Cricetulus griseus Psmd9 (26S proteasome non-ATPase regulatory subunit 9)

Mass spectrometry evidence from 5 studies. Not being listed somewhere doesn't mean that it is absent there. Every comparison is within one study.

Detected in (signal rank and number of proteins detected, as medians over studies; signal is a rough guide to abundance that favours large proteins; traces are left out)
  CHO-K1 cells | #530 of 3000 (5 studies, 270 to 1000)
  CHO-K1GS cells | #1500 of 4700 (1 study)

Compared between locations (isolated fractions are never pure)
  small extracellular vesicles vs soluble host cell protein, late death phase [Cricetulus griseus CHO-K1 cells]: 5.7-fold lower (n=2)